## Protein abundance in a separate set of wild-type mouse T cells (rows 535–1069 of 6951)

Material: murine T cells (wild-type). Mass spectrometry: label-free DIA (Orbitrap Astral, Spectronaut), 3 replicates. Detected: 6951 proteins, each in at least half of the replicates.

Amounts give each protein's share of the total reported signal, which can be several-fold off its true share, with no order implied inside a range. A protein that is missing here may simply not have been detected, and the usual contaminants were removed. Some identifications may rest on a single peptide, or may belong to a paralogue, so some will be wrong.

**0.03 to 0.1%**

| Symbol | Protein name |
| --- | --- |
| Aars1 | Alanine--tRNA ligase, cytoplasmic |
| Acat2 | Acetyl-CoA acetyltransferase, cytosolic |
| Actr1b | Beta-centractin |
| Adss2 | Adenylosuccinate synthetase isozyme 2 |
| Agfg1 | Arf-GAP domain and FG repeat-containing protein 1 |
| Aldh9a1 | 4-trimethylaminobutyraldehyde dehydrogenase |
| Arpc2 | Actin-related protein 2/3 complex subunit 2 |
| Asns | Asparagine synthetase [glutamine-hydrolyzing] |
| Ass1 | Argininosuccinate synthase |
| Bclaf1 | Bcl-2-associated transcription factor 1 |
| Bin2 | Bridging integrator 2 |
| Coro1c | Coronin-1C |
| Ctsd | Cathepsin D |
| Ddt | D-dopachrome decarboxylase |
| Ddx6 | Probable ATP-dependent RNA helicase DDX6 |
| Dek | Protein DEK |
| Dhfr | Dihydrofolate reductase |
| Dnajc8 | DnaJ homolog subfamily C member 8 |
| Dnm2 | Dynamin-2 |
| Dpp3 | Dipeptidyl peptidase 3 |
| Eif2s2 | Eukaryotic translation initiation factor 2 subunit 2 |
| Eif3b | Eukaryotic translation initiation factor 3 subunit B |
| Eif3e | Eukaryotic translation initiation factor 3 subunit E |
| Eif3f | Eukaryotic translation initiation factor 3 subunit F |
| Eno3 | Beta-enolase |
| Fam107b | Protein FAM107B |
| Fkbp3 | Peptidyl-prolyl cis-trans isomerase FKBP3 |
| Fmnl1 | Formin-like protein 1 |
| G6pdx | Glucose-6-phosphate 1-dehydrogenase X |
| Ganab | Neutral alpha-glucosidase AB |
| Gar1 | H/ACA ribonucleoprotein complex subunit 1 |
| Gbe1 | 1,4-alpha-glucan-branching enzyme |
| Gnb1 | Guanine nucleotide-binding protein G(I)/G(S)/G(T) subunit beta-1 |
| Grap2 | GRB2-related adaptor protein 2 |
| Grpel1 | GrpE protein homolog 1, mitochondrial |
| Gsn | Gelsolin |
| H1-3 | Histone H1.3 |
| Hcfc1 | Host cell factor 1 |
| Hk2 | Hexokinase-2 |
| Hsph1 | Heat shock protein 105 kDa |
| Hyou1 | Hypoxia up-regulated protein 1 |
| Hypk | Huntingtin-interacting protein K |
| Idi1 | Isopentenyl-diphosphate Delta-isomerase 1 |
| Il16 | Pro-interleukin-16 |
| Il2ra | Interleukin-2 receptor subunit alpha |
| Impa1 | Inositol monophosphatase 1 |
| Itgb2 | Integrin beta-2 |
| Khdrbs1 | KH domain-containing, RNA-binding, signal transduction-associated protein 1 |
| Lmnb2 | Lamin-B2 |
| Luc7l2 | Putative RNA-binding protein Luc7-like 2 |
| Mad2l1 | Mitotic spindle assembly checkpoint protein MAD2A |
| Matr3 | Matrin-3 |
| Mcm5 | DNA replication licensing factor MCM5 |
| Mcm7 | DNA replication licensing factor MCM7 |
| Me2 | NAD-dependent malic enzyme, mitochondrial |
| Mtap | S-methyl-5'-thioadenosine phosphorylase |
| Nap1l4 | Nucleosome assembly protein 1-like 4 |
| Nucb1 | Nucleobindin-1 |
| Nudcd2 | NudC domain-containing protein 2 |
| Nup93 | Nuclear pore complex protein Nup93 |
| Pdhb | Pyruvate dehydrogenase E1 component subunit beta, mitochondrial |
| Pfas | Phosphoribosylformylglycinamidine synthase |
| Plec | Plectin |
| Ppp2r2a | Serine/threonine-protein phosphatase 2A 55 kDa regulatory subunit B alpha isoform |
| Prpf8 | Pre-mRNA-processing-splicing factor 8 |
| Psma3 | Proteasome subunit alpha type-3 |
| Psmb8 | Proteasome subunit beta type-8 |
| Psmd13 | 26S proteasome non-ATPase regulatory subunit 13 |
| Psmd6 | 26S proteasome non-ATPase regulatory subunit 6 |
| Ptpa | Serine/threonine-protein phosphatase 2A activator |
| Pygl | Glycogen phosphorylase, liver form |
| Rab5c | Ras-related protein Rab-5C |
| Rnpep | Aminopeptidase B |
| Rps15a | Small ribosomal subunit protein uS8 |
| Sae1 | SUMO-activating enzyme subunit 1 |
| Samhd1 | Deoxynucleoside triphosphate triphosphohydrolase SAMHD1 |
| Sap18 | Histone deacetylase complex subunit SAP18 |
| Scp2 | Sterol carrier protein 2 |
| Septin1 | Septin-1 |
| Sfn | 14-3-3 protein sigma |
| Sh3bgrl | Adapter Sh3bgrl |
| Slc2a1 | Solute carrier family 2, facilitated glucose transporter member 1 |
| Snrpd2 | Small nuclear ribonucleoprotein Sm D2 |
| Srrm2 | Serine/arginine repetitive matrix protein 2 |
| Ssb | Lupus La protein homolog |
| Strap | Serine-threonine kinase receptor-associated protein |
| Thrap3 | Thyroid hormone receptor-associated protein 3 |
| Tpm1 | Tropomyosin alpha-1 chain |
| Trim28 | Transcription intermediary factor 1-beta |
| Uba2 | SUMO-activating enzyme subunit 2 |
| Umps | Uridine 5'-monophosphate synthase |
| Usp5 | Ubiquitin carboxyl-terminal hydrolase 5 |
| Xrn2 | 5'-3' exoribonuclease 2 |
| Zyx | Zyxin |

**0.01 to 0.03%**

| Gene | Name |
| --- | --- |
| Aacs | Acetoacetyl-CoA synthetase |
| Abce1 | ATP-binding cassette sub-family E member 1 |
| Abr | Active breakpoint cluster region-related protein |
| Abracl | Costars family protein ABRACL |
| Acadl | Long-chain specific acyl-CoA dehydrogenase, mitochondrial |
| Acat1 | Acetyl-CoA acetyltransferase, mitochondrial |
| Acin1 | Apoptotic chromatin condensation inducer in the nucleus |
| Acp1 | Low molecular weight phosphotyrosine protein phosphatase |
| Adk | Adenosine kinase |
| Adrm1 | Proteasomal ubiquitin receptor ADRM1 |
| Adsl | Adenylosuccinate lyase |
| Aimp1 | Aminoacyl tRNA synthase complex-interacting multifunctional protein 1 |
| Aimp2 | Aminoacyl tRNA synthase complex-interacting multifunctional protein 2 |
| Aip | AH receptor-interacting protein |
| Akr1a1 | Aldo-keto reductase family 1 member A1 |
| Aldh18a1 | Delta-1-pyrroline-5-carboxylate synthase |
| Aldh2 | Aldehyde dehydrogenase, mitochondrial |
| Alyref | THO complex subunit 4 |
| Anxa1 | Annexin A1 |
| Anxa11 | Annexin A11 |
| Ap1b1 | AP-1 complex subunit beta-1 |
| Ap2b1 | AP-2 complex subunit beta |
| Ap2m1 | AP-2 complex subunit mu |
| Apex1 | DNA repair nuclease/redox regulator APEX1 |
| Api5 | Apoptosis inhibitor 5 |
| Appl1 | DCC-interacting protein 13-alpha |
| Aprt | Adenine phosphoribosyltransferase |
| Arf5 | ADP-ribosylation factor 5 |
| Arl3 | ADP-ribosylation factor-like protein 3 |
| Arl6ip5 | PRA1 family protein 3 |
| Arrb1 | Beta-arrestin-1 |
| Atox1 | Copper transport protein ATOX1 |
| Atp1a1 | Sodium/potassium-transporting ATPase subunit alpha-1 |
| Atp2a2 | Sarcoplasmic/endoplasmic reticulum calcium ATPase 2 |
| Atp5f1c | ATP synthase F(1) complex subunit gamma, mitochondrial |
| Atp5me | ATP synthase F(0) complex subunit e, mitochondrial |
| Atp5mf | ATP synthase F(0) complex subunit f, mitochondrial |
| Atp5pf | ATP synthase peripheral stalk subunit F6, mitochondrial |
| Atp6v0a2 | V-type proton ATPase 116 kDa subunit a 2 |
| Atp6v1a | V-type proton ATPase catalytic subunit A |
| Atp6v1b2 | V-type proton ATPase subunit B, brain isoform |
| B2m | Beta-2-microglobulin |
| Bag6 | Large proline-rich protein BAG6 |
| Bax | Apoptosis regulator BAX |
| Blvra | Biliverdin reductase A |
| Bola2 | BolA-like protein 2 |
| Bub3 | Mitotic checkpoint protein BUB3 |
| Bzw1 | eIF5-mimic protein 2 |
| Bzw2 | eIF5-mimic protein 1 |
| C1qbp | Complement component 1 Q subcomponent-binding protein, mitochondrial |
| Cacybp | Calcyclin-binding protein |
| Calu | Calumenin |
| Cand1 | Cullin-associated NEDD8-dissociated protein 1 |
| Canx | Calnexin |
| Capns1 | Calpain small subunit 1 |
| Caprin1 | Caprin-1 |
| Cars1 | Cysteine--tRNA ligase, cytoplasmic |
| Cast | Calpastatin |
| Cbx5 | Chromobox protein homolog 5 |
| Ccar1 | Cell division cycle and apoptosis regulator protein 1 |
| Ccar2 | Cell cycle and apoptosis regulator protein 2 |
| Cdc5l | Cell division cycle 5-like protein |
| Celf2 | CUGBP Elav-like family member 2 |
| Cherp | Calcium homeostasis endoplasmic reticulum protein |
| Ckap5 | Cytoskeleton-associated protein 5 |
| Ckb | Creatine kinase B-type |
| Cnn2 | Calponin-2 |
| Cnpy2 | Protein canopy homolog 2 |
| Copb1 | Coatomer subunit beta |
| Copb2 | Coatomer subunit beta' |
| Copg1 | Coatomer subunit gamma-1 |
| Cops4 | COP9 signalosome complex subunit 4 |
| Cops8 | COP9 signalosome complex subunit 8 |
| Coro7 | Coronin-7 |
| Cox4i1 | Cytochrome c oxidase subunit 4 isoform 1, mitochondrial |
| Cox5a | Cytochrome c oxidase subunit 5A, mitochondrial |
| Cpne1 | Copine-1 |
| Cpne3 | Copine-3 |
| Cpsf6 | Cleavage and polyadenylation specificity factor subunit 6 |
| Creb1 | Cyclic AMP-responsive element-binding protein 1 |
| Crocc | Rootletin |
| Csk | Tyrosine-protein kinase CSK |
| Csnk2b | Casein kinase II subunit beta |
| Csrp1 | Cysteine and glycine-rich protein 1 |
| Cstb | Cystatin-B |
| Cstf2 | Cleavage stimulation factor subunit 2 |
| Ctla2a | Protein CTLA-2-alpha |
| Cul3 | Cullin-3 |
| Cyb5a | Cytochrome b5 |
| Cyfip2 | Cytoplasmic FMR1-interacting protein 2 |
| Dctn2 | Dynactin subunit 2 |
| Ddost | Dolichyl-diphosphooligosaccharide--protein glycosyltransferase 48 kDa subunit |
| Ddx18 | ATP-dependent RNA helicase DDX18 |
| Ddx19a | ATP-dependent RNA helicase DDX19A |
| Ddx21 | Nucleolar RNA helicase 2 |
| Ddx42 | ATP-dependent RNA helicase DDX42 |
| Ddx46 | Probable ATP-dependent RNA helicase DDX46 |
| Ddx47 | Probable ATP-dependent RNA helicase DDX47 |
| Ddx49 | Probable ATP-dependent RNA helicase DDX49 |
| Dkc1 | H/ACA ribonucleoprotein complex subunit DKC1 |
| Dlat | Dihydrolipoyllysine-residue acetyltransferase component of pyruvate dehydrogenase complex, mitochondrial |
| Dlst | Dihydrolipoyllysine-residue succinyltransferase component of 2-oxoglutarate dehydrogenase complex, mitochondrial |
| Dnaja1 | DnaJ homolog subfamily A member 1 |
| Dnajb1 | DnaJ homolog subfamily B member 1 |
| Dnm1l | Dynamin-1-like protein |
| Dock2 | Dedicator of cytokinesis protein 2 |
| Dock8 | Dedicator of cytokinesis protein 8 |
| Dpy30 | Protein dpy-30 homolog |
| Dr1 | Protein Dr1 |
| Drg1 | Developmentally-regulated GTP-binding protein 1 |
| Drg2 | Developmentally-regulated GTP-binding protein 2 |
| Dstn | Destrin |
| Dync1h1 | Cytoplasmic dynein 1 heavy chain 1 |
| Dynll1 | Dynein light chain 1, cytoplasmic |
| Dynlrb1 | Dynein light chain roadblock-type 1 |
| Eif3a | Eukaryotic translation initiation factor 3 subunit A |
| Eif3d | Eukaryotic translation initiation factor 3 subunit D |
| Eif3h | Eukaryotic translation initiation factor 3 subunit H |
| Eif3k | Eukaryotic translation initiation factor 3 subunit K |
| Eif4e | Eukaryotic translation initiation factor 4E |
| Eif4ebp1 | Eukaryotic translation initiation factor 4E-binding protein 1 |
| Eif4g2 | Eukaryotic translation initiation factor 4 gamma 2 |
| Eif5 | Eukaryotic translation initiation factor 5 |
| Elmo1 | Engulfment and cell motility protein 1 |
| Elob | Elongin-B |
| Eloc | Elongin-C |
| Eml2 | Echinoderm microtubule-associated protein-like 2 |
| ENSEMBL |  |
| Erp44 | Endoplasmic reticulum resident protein 44 |
| Esd | S-formylglutathione hydrolase |
| Esyt1 | Extended synaptotagmin-1 |
| Etfa | Electron transfer flavoprotein subunit alpha, mitochondrial |
| Evl | Ena/VASP-like protein |
| Exosc4 | Exosome complex component RRP41 |
| Exosc6 | Exosome complex component MTR3 |
| Fam162a | Protein FAM162A |
| Farsa | Phenylalanine--tRNA ligase alpha subunit |
| Fis1 | Mitochondrial fission 1 protein |
| Flnb | Filamin-B |
| Fn1 | Fibronectin |
| Fnbp1 | Formin-binding protein 1 |
| Gbp7 | Guanylate-binding protein 7 |
| Gcn1 | Stalled ribosome sensor GCN1 |
| Get3 | ATPase GET3 |
| Glipr2 | Golgi-associated plant pathogenesis-related protein 1 |
| Glod4 | Glyoxalase domain-containing protein 4 |
| Gltp | Glycolipid transfer protein |
| Gnl1 | Guanine nucleotide-binding protein-like 1 |
| Got1 | Aspartate aminotransferase, cytoplasmic |
| Got2 | Aspartate aminotransferase, mitochondrial |
| Gpx1 | Glutathione peroxidase 1 |
| Grhpr | Glyoxylate reductase/hydroxypyruvate reductase |
| Grk2 | Beta-adrenergic receptor kinase 1 |
| Gspt1 | Eukaryotic peptide chain release factor GTP-binding subunit ERF3A |
| Gspt2 | Eukaryotic peptide chain release factor GTP-binding subunit ERF3B |
| Gtpbp1 | GTP-binding protein 1 |
| Gzmc | Granzyme C |
| H2-Q7 | H-2 class I histocompatibility antigen, Q7 alpha chain |
| H2ax | Histone H2AX |
| Hadhb | Trifunctional enzyme subunit beta, mitochondrial |
| Hdac7 | Histone deacetylase 7 |
| Hdlbp | Vigilin |
| Hmgcs1 | Hydroxymethylglutaryl-CoA synthase, cytoplasmic |
| Hmgn5 | High mobility group nucleosome-binding domain-containing protein 5 |
| Hnrnph2 | Heterogeneous nuclear ribonucleoprotein H2 |
| Hnrnpul2 | Heterogeneous nuclear ribonucleoprotein U-like protein 2 |
| Hsd17b10 | 3-hydroxyacyl-CoA dehydrogenase type-2 |
| Hsd17b4 | Peroxisomal multifunctional enzyme type 2 |
| Iars1 | Isoleucine--tRNA ligase, cytoplasmic |
| Idh3a | Isocitrate dehydrogenase [NAD] subunit alpha, mitochondrial |
| Ifi35 | Interferon-induced 35 kDa protein homolog |
| Igtp | Immunity-related GTPase family M protein 3 |
| Ipo7 | Importin-7 |
| Irf4 | Interferon regulatory factor 4 |
| Isyna1 | Inositol-3-phosphate synthase 1 |
| Itgal | Integrin alpha-L |
| Jpt1 | Jupiter microtubule associated homolog 1 |
| Kif1a | Kinesin-like protein KIF1A |
| Kif5b | Kinesin-1 heavy chain |
| Kpna3 | Importin subunit alpha-4 |
| Kpna4 | Importin subunit alpha-3 |
| Lag3 | Lymphocyte activation gene 3 protein |
| Larp1 | La-related protein 1 |
| Lbr | Delta(14)-sterol reductase LBR |
| Lck | Proto-oncogene tyrosine-protein kinase LCK |
| Lcp2 | Lymphocyte cytosolic protein 2 |
| Lig1 | DNA ligase 1 |
| Lonp1 | Lon protease homolog, mitochondrial |
| Lrrc47 | Leucine-rich repeat-containing protein 47 |
| Lrrc59 | Leucine-rich repeat-containing protein 59 |
| Lrrfip1 | Leucine-rich repeat flightless-interacting protein 1 |
| Lsm3 | U6 snRNA-associated Sm-like protein LSm3 |
| Lsm4 | U6 snRNA-associated Sm-like protein LSm4 |
| Lsm6 | U6 snRNA-associated Sm-like protein LSm6 |
| Lxn | Latexin |
| Lypla2 | Acyl-protein thioesterase 2 |
| Macf1 | Microtubule-actin cross-linking factor 1, isoforms 1/2/3/4 |
| Magoh | Protein mago nashi homolog |
| Map1s | Microtubule-associated protein 1S |
| Map2k1 | Dual specificity mitogen-activated protein kinase kinase 1 |
| Mapk1 | Mitogen-activated protein kinase 1 |
| Mapk3 | Mitogen-activated protein kinase 3 |
| Mars1 | Methionine--tRNA ligase, cytoplasmic |
| Mat2a | S-adenosylmethionine synthase isoform type-2 |
| Mbnl1 | Muscleblind-like protein 1 |
| Mcm4 | DNA replication licensing factor MCM4 |
| Mepce | 7SK snRNA methylphosphate capping enzyme |
| Mical1 | [F-actin]-monooxygenase MICAL1 |
| Mri1 | Methylthioribose-1-phosphate isomerase |
| Msh2 | DNA mismatch repair protein Msh2 |
| Msh6 | DNA mismatch repair protein Msh6 |
| Mta2 | Metastasis-associated protein MTA2 |
| Mthfd2 | Bifunctional methylenetetrahydrofolate dehydrogenase/cyclohydrolase, mitochondrial |
| Mvp | Major vault protein |
| Mycbp | c-Myc-binding protein |
| Mydgf | Myeloid-derived growth factor |
| Myg1 | MYG1 exonuclease |
| Myo1g | Unconventional myosin-Ig |
| Naa15 | N-alpha-acetyltransferase 15, NatA auxiliary subunit |
| Napa | Alpha-soluble NSF attachment protein |
| Nars1 | Asparagine--tRNA ligase, cytoplasmic |
| Ndrg2 | Protein NDRG2 |
| Nedd8 | Ubiquitin-like protein NEDD8 |
| Nf2 | Merlin |
| Nfkb1 | Nuclear factor NF-kappa-B p105 subunit |
| Nfkb2 | Nuclear factor NF-kappa-B p100 subunit |
| Nhp2 | H/ACA ribonucleoprotein complex subunit 2 |
| Nmt1 | Glycylpeptide N-tetradecanoyltransferase 1 |
| Nop58 | Nucleolar protein 58 |
| Npm3 | Nucleoplasmin-3 |
| Nsf | Vesicle-fusing ATPase |
| Nudt5 | ADP-sugar pyrophosphatase |
| Numa1 | Nuclear mitotic apparatus protein 1 |
| Nup155 | Nuclear pore complex protein Nup155 |
| Nup210 | Nuclear pore membrane glycoprotein 210 |
| Nup214 | Nuclear pore complex protein Nup214 |
| Nusap1 | Nucleolar and spindle-associated protein 1 |
| Nutf2 | Nuclear transport factor 2 |
| Oga | Protein O-GlcNAcase |
| Ogdh | 2-oxoglutarate dehydrogenase complex component E1 |
| Ogt | UDP-N-acetylglucosamine--peptide N-acetylglucosaminyltransferase 110 kDa subunit |
| Ola1 | Obg-like ATPase 1 |
| Otub1 | Ubiquitin thioesterase OTUB1 |
| Otud6b | Deubiquitinase OTUD6B |
| Oxsr1 | Serine/threonine-protein kinase OSR1 |
| P4ha1 | Prolyl 4-hydroxylase subunit alpha-1 |
| Pafah1b2 | Platelet-activating factor acetylhydrolase IB subunit alpha2 |
| Pafah1b3 | Platelet-activating factor acetylhydrolase IB subunit alpha1 |
| Pbdc1 | Protein PBDC1 |
| Pcnp | PEST proteolytic signal-containing nuclear protein |
| Pdcd5 | Programmed cell death protein 5 |
| Pdcd6 | Programmed cell death protein 6 |
| Pdha1 | Pyruvate dehydrogenase E1 component subunit alpha, somatic form, mitochondrial |
| Pdlim1 | PDZ and LIM domain protein 1 |
| Pfdn1 | Prefoldin subunit 1 |
| Pfdn2 | Prefoldin subunit 2 |
| Pfdn5 | Prefoldin subunit 5 |
| Pfdn6 | Prefoldin subunit 6 |
| Phb2 | Prohibitin-2 |
| Pkn2 | Serine/threonine-protein kinase N2 |
| Plekha2 | Pleckstrin homology domain-containing family A member 2 |
| Pnp | Purine nucleoside phosphorylase |
| Pold1 | DNA polymerase delta catalytic subunit |
| Polr2c | DNA-directed RNA polymerase II subunit RPB3 |
| Ppat | Amidophosphoribosyltransferase |
| Ppil1 | Peptidyl-prolyl cis-trans isomerase-like 1 |
| Ppm1h | Protein phosphatase 1H |
| Ppp1cc | Serine/threonine-protein phosphatase PP1-gamma catalytic subunit |
| Ppp1r14b | Protein phosphatase 1 regulatory subunit 14B |
| Ppp1r18 | Phostensin |
| Ppp1r21 | Protein phosphatase 1 regulatory subunit 21 |
| Ppp1r7 | Protein phosphatase 1 regulatory subunit 7 |
| Ppp2cb | Serine/threonine-protein phosphatase 2A catalytic subunit beta isoform |
| Ppp5c | Serine/threonine-protein phosphatase 5 |
| Ppp6c | Serine/threonine-protein phosphatase 6 catalytic subunit |
| Ppp6r1 | Serine/threonine-protein phosphatase 6 regulatory subunit 1 |
| Prf1 | Perforin-1 |
| Prkar1a | cAMP-dependent protein kinase type I-alpha regulatory subunit |
| Prmt1 | Protein arginine N-methyltransferase 1 |
| Prmt5 | Protein arginine N-methyltransferase 5 |
| Prpf19 | Pre-mRNA-processing factor 19 |
| Prpf31 | U4/U6 small nuclear ribonucleoprotein Prp31 |
| Prpf40a | Pre-mRNA-processing factor 40 homolog A |
| Psmb2 | Proteasome subunit beta type-2 |
| Psmb3 | Proteasome subunit beta type-3 |
| Psmb4 | Proteasome subunit beta type-4 |
| Psmb7 | Proteasome subunit beta type-7 |
| Psmc6 | 26S proteasome regulatory subunit 10B |
| Psmd1 | 26S proteasome non-ATPase regulatory subunit 1 |
| Psmd12 | 26S proteasome non-ATPase regulatory subunit 12 |
| Psmd14 | 26S proteasome non-ATPase regulatory subunit 14 |
| Psmd3 | 26S proteasome non-ATPase regulatory subunit 3 |
| Psmd5 | 26S proteasome non-ATPase regulatory subunit 5 |
| Psmd8 | 26S proteasome non-ATPase regulatory subunit 8 |
| Psmd9 | 26S proteasome non-ATPase regulatory subunit 9 |
| Psme3 | Proteasome activator complex subunit 3 |
| Pspc1 | Paraspeckle component 1 |
| Ptbp3 | Polypyrimidine tract-binding protein 3 |
| Puf60 | Poly(U)-binding-splicing factor PUF60 |
| Pycard | Apoptosis-associated speck-like protein containing a CARD |
| Pym1 | Partner of Y14 and mago |
| Rab1a | Ras-related protein Rab-1A |
| Rab27a | Ras-related protein Rab-27A |
| Rab5b | Ras-related protein Rab-5B |
| Rad23b | UV excision repair protein RAD23 homolog B |
| Raly | RNA-binding protein Raly |
| Rangap1 | Ran GTPase-activating protein 1 |
| Rars1 | Arginine--tRNA ligase, cytoplasmic |
| Raver1 | Ribonucleoprotein PTB-binding 1 |
| Rbm14 | RNA-binding protein 14 |
| Rbm17 | Splicing factor 45 |
| Rbm25 | RNA-binding protein 25 |
| Rbm8a | RNA-binding protein 8A |
| Rbpj | Recombining binding protein suppressor of hairless |
| Rbx1 | E3 ubiquitin-protein ligase RBX1 |
| Rcc1 | Regulator of chromosome condensation |
| Rcsd1 | CapZ-interacting protein |
| Rfc2 | Replication factor C subunit 2 |
| Rfc4 | Replication factor C subunit 4 |
| Rhoa | Transforming protein RhoA |
| Ripk3 | Receptor-interacting serine/threonine-protein kinase 3 |
| Rnmt | mRNA cap guanine-N(7) methyltransferase |
| Rnps1 | RNA-binding protein with serine-rich domain 1 |
| Rpa1 | Replication protein A 70 kDa DNA-binding subunit |
| Rpa2 | Replication protein A 32 kDa subunit |
| Rpa3 | Replication protein A 14 kDa subunit |
| Rpia | Ribose-5-phosphate isomerase |
| Rpl22 | Large ribosomal subunit protein eL22 |
| Rpl24 | Large ribosomal subunit protein eL24 |
| Rpl37 | Large ribosomal subunit protein eL37 |
| Rpl38 | Large ribosomal subunit protein eL38 |
| Rpn1 | Dolichyl-diphosphooligosaccharide--protein glycosyltransferase subunit 1 |
| Rprd1b | Regulation of nuclear pre-mRNA domain-containing protein 1B |
| Rps24 | Small ribosomal subunit protein eS24 |
| Rps27l | Small ribosomal subunit protein eS27-like |
| Rps6ka3 | Ribosomal protein S6 kinase alpha-3 |
| Rras2 | Ras-related protein R-Ras2 |
| Rrm1 | Ribonucleoside-diphosphate reductase large subunit |
| Rrp1b | Ribosomal RNA processing protein 1 homolog B |
| Rrp9 | U3 small nucleolar RNA-interacting protein 2 |
| Rsl1d1 | Ribosomal L1 domain-containing protein 1 |
| RtcA | RNA 3'-terminal phosphate cyclase |
| Rtcb | RNA-splicing ligase RtcB homolog |
| RTRAF | RNA transcription, translation and transport factor protein |
| S100a13 | Protein S100-A13 |
| Sdha | Succinate dehydrogenase [ubiquinone] flavoprotein subunit, mitochondrial |
| Sec13 | Protein SEC13 homolog |
| Sec22b | Vesicle-trafficking protein SEC22b |
| Sec23b | Protein transport protein Sec23B |
| Sephs1 | Selenide, water dikinase 1 |
| Sf3a1 | Splicing factor 3A subunit 1 |
| Sf3b1 | Splicing factor 3B subunit 1 |
| Sf3b4 | Splicing factor 3B subunit 4 |
| Sf3b6 | Splicing factor 3B subunit 6 |
| Sh3bp1 | SH3 domain-binding protein 1 |
| Sh3kbp1 | SH3 domain-containing kinase-binding protein 1 |
| Slc25a3 | Solute carrier family 25 member 3 |
| Slc7a5 | Large neutral amino acids transporter small subunit 1 |
| Smc2 | Structural maintenance of chromosomes protein 2 |
| Snrnp200 | U5 small nuclear ribonucleoprotein 200 kDa helicase |
| Snrnp40 | U5 small nuclear ribonucleoprotein 40 kDa protein |
| Snrpb2 | U2 small nuclear ribonucleoprotein B'' |
| Snrpc | U1 small nuclear ribonucleoprotein C |
| Snrpd1 | Small nuclear ribonucleoprotein Sm D1 |
| Snrpg | Small nuclear ribonucleoprotein G |
| Snx2 | Sorting nexin-2 |
| Sod1 | Superoxide dismutase [Cu-Zn] |
| Sptan1 | Spectrin alpha chain, non-erythrocytic 1 |
| Sptbn1 | Spectrin beta chain, non-erythrocytic 1 |
| Sra1 | Steroid receptor RNA activator 1 |
| Srp54 | Signal recognition particle subunit SRP54 |
| Srp68 | Signal recognition particle subunit SRP68 |
| Srrm1 | Serine/arginine repetitive matrix protein 1 |
| Srrt | Serrate RNA effector molecule homolog |
| Srsf10 | Serine/arginine-rich splicing factor 10 |
| Srsf5 | Serine/arginine-rich splicing factor 5 |
| Ssr4 | Translocon-associated protein subunit delta |
| Stat1 | Signal transducer and activator of transcription 1 |
| Stat3 | Signal transducer and activator of transcription 3 |
| Stat5b | Signal transducer and activator of transcription 5B |
| Stk24 | Serine/threonine-protein kinase 24 |
| Stk26 | Serine/threonine-protein kinase 26 |
| Stk39 | STE20/SPS1-related proline-alanine-rich protein kinase |
| Stt3a | Dolichyl-diphosphooligosaccharide--protein glycosyltransferase subunit STT3A |
| Stxbp2 | Syntaxin-binding protein 2 |
| Sub1 | Activated RNA polymerase II transcriptional coactivator p15 |
| Sumo1 | Small ubiquitin-related modifier 1 |
| Supt16h | FACT complex subunit SPT16 |
| Tapbp | Tapasin |
| Tars1 | Threonine--tRNA ligase 1, cytoplasmic |
| Tars3 | Threonine--tRNA ligase 2, cytoplasmic |
| Tbca | Tubulin-specific chaperone A |
| Tcea1 | Transcription elongation factor A protein 1 |
| Tcerg1 | Transcription elongation regulator 1 |
| Tcof1 | Treacle protein |
| Tfrc | Transferrin receptor protein 1 |
| Timm13 | Mitochondrial import inner membrane translocase subunit Tim13 |
| Timm8a1 | Mitochondrial import inner membrane translocase subunit Tim8 A |
| Tmed10 | Transmembrane emp24 domain-containing protein 10 |
| Tmod3 | Tropomodulin-3 |
| Tmpo | Lamina-associated polypeptide 2, isoforms alpha/zeta |
| Tnfrsf18 | Tumor necrosis factor receptor superfamily member 18 |
| Tnik | Traf2 and NCK-interacting protein kinase |
| Tomm34 | Mitochondrial import receptor subunit TOM34 |
| Tpp2 | Tripeptidyl-peptidase 2 |
| Tpr | Nucleoprotein TPR |
| Trappc3 | Trafficking protein particle complex subunit 3 |
| Trim25 | E3 ubiquitin/ISG15 ligase TRIM25 |
| Trmt112 | Multifunctional methyltransferase subunit TRM112-like protein |
| Tsn | Translin |
| Twf2 | Twinfilin-2 |
| Txndc17 | Thioredoxin domain-containing protein 17 |
| Txnrd1 | Thioredoxin reductase 1, cytoplasmic |
| U2af1l4 | Splicing factor U2AF 26 kDa subunit |
| Ubap2l | Ubiquitin-associated protein 2-like |
| Ube2d2 | Ubiquitin-conjugating enzyme E2 D2 |
| Ube2d3 | Ubiquitin-conjugating enzyme E2 D3 |
| Ube2i | SUMO-conjugating enzyme UBC9 |
| Ube2k | Ubiquitin-conjugating enzyme E2 K |
| Ube3a | Ubiquitin-protein ligase E3A |
| Ubxn1 | UBX domain-containing protein 1 |
| Uchl3 | Ubiquitin carboxyl-terminal hydrolase isozyme L3 |
| Uchl5 | Ubiquitin carboxyl-terminal hydrolase isozyme L5 |
| Ufm1 | Ubiquitin-fold modifier 1 |
| Uqcrh | Cytochrome b-c1 complex subunit 6, mitochondrial |
| Uso1 | General vesicular transport factor p115 |
| Usp14 | Ubiquitin carboxyl-terminal hydrolase 14 |
| Vat1 | Synaptic vesicle membrane protein VAT-1 homolog |
| Vbp1 | Prefoldin subunit 3 |
| Vps35 | Vacuolar protein sorting-associated protein 35 |
| Vps4b | Vacuolar protein sorting-associated protein 4B |
| Wars1 | Tryptophan--tRNA ligase, cytoplasmic |
| Was | Actin nucleation-promoting factor WAS |
| Wasf2 | Actin-binding protein WASF2 |
| Wbp11 | WW domain-binding protein 11 |
| Wdr12 | Ribosome biogenesis protein WDR12 |
| Wdr77 | Methylosome protein WDR77 |
| Wnk1 | Serine/threonine-protein kinase WNK1 |
| Xpnpep1 | Xaa-Pro aminopeptidase 1 |
| Xpo1 | Exportin-1 |
| Zap70 | Tyrosine-protein kinase ZAP-70 |